Small molecules in wild-type C57BL/6 mouse liver by negative-ion LC-MS

Livers from wild-type C57BL/6 mice were snap frozen after the animals were bled out. Polar metabolites were extracted in cold methanol, acetonitrile and water and measured by reversed-phase LC-MS in negative ion mode. These mice are the healthy controls for two models of inherited hemoglobin disorders.

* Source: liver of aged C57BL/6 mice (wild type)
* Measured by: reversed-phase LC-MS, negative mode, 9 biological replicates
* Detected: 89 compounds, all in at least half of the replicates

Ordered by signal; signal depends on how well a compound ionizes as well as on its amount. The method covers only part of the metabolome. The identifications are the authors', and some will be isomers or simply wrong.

rank	molecule	found in
1	Taurine	9/9
2	Lactic acid	9/9
3	Phosphate	9/9
4	Ascorbic acid	9/9
5	FA 18:1	9/9
6	Palmitic acid	9/9
7	Linoleic acid	9/9
8	Glucose	9/9
9	Malic acid	9/9
10	FA 16:1	9/9
11	Xanthine	9/9
12	Arachidonic acid	9/9
13	Glucose 6-phosphate	9/9
14	Stearic acid	9/9
15	Glycerol 3-phosphate	9/9
16	Ribose 1-phosphate	9/9
17	Docosahexaenoic acid	9/9
18	UMP	9/9
19	Pyrophosphate	9/9
20	Myristic acid	9/9
21	ADP-ribose	9/9
22	Citric acid	9/9
23	Uric acid	9/9
24	GMP	9/9
25	UDP-glucose	9/9
26	Succinic acid	9/9
27	alpha-Linolenic acid	9/9
28	2-Phosphoglyceric acid or 3-Phosphoglyceric acid	9/9
29	Sedoheptulose 1-phosphate	9/9
30	Nonanoic acid	9/9
31	Decanoic acid	9/9
32	Dihomo-gamma-linolenic acid	9/9
33	N-Glycolylneuraminic acid	9/9
34	IMP	9/9
35	Pyruvic acid	9/9
36	Fumaric acid	9/9
37	EPA	9/9
38	Allantoin	9/9
39	Maltose	9/9
40	Dehydroascorbic acid	9/9
41	Glyceraldehyde 3-phosphate or Dihydroxyacetone phosphate	9/9
42	Quinolinic acid	9/9
43	Phosphoethanolamine	9/9
44	Lauric acid	9/9
45	ADP	9/9
46	Glutathione disulfide	9/9
47	Octanoic acid	9/9
48	Docosapentaenoic acid	9/9
49	5,6-Dihydrothymine	9/9
50	Ribose	9/9
51	FA 14:1	9/9
52	Cytidine	9/9
53	Pantothenic acid	9/9
54	Maltotriose	9/9
55	2-Hydroxyglutaric acid or Citramalic acid	9/9
56	4-Acetamidobutanoic acid	9/9
57	Mannitol	9/9
58	Uracil	9/9
59	N-Acetylneuraminic acid	9/9
60	Phosphoenolpyruvic acid	9/9
61	CMP	9/9
62	5-Hydroxyindoleacetic acid	9/9
63	trans-4-Hydroxyproline	9/9
64	Cystathionine	9/9
65	3D-(3,5/4)-Trihydroxycyclohexane-1,2-dione or 2-Aminomuconic acid	9/9
66	2-Oxoglutaric acid	9/9
67	Dodecanedioic acid	9/9
68	5,6-Dihydrouracil	9/9
69	Glucosamine 1-phosphate	9/9
70	Erythrose 4-phosphate	9/9
71	Arabitol	9/9
72	CMP-N-acetylneuraminic acid	9/9
73	Fructose 1,6-bisphosphate or Inositol 1,4-bisphosphate	9/9
74	Cysteinesulfinic acid	9/9
75	3-Sulfocatechol	9/9
76	6-Phosphogluconolactone	9/9
77	Rhamnose	9/9
78	4-Pyridoxic acid	9/9
79	gamma-Glutamyltaurine	9/9
80	ATP	9/9
81	2-Oxoglutaramic acid	9/9
82	PRPP	8/9
83	Argininosuccinic acid	9/9
84	GDP	9/9
85	Sphinganine 1-phosphate	9/9
86	Cystine	9/9
87	Cysteic acid	9/9
88	1,3-Bisphosphoglyceric acid	9/9
89	S1P	9/9

Taurine and lactate lead the list, followed by phosphate, ascorbic acid and free fatty acids such as oleic, palmitic and linoleic acid. Mouse liver makes its own ascorbic acid, which fits its high rank. Negative mode favours organic acids, phosphorylated sugars and fatty acids, so amino acids are largely missing here.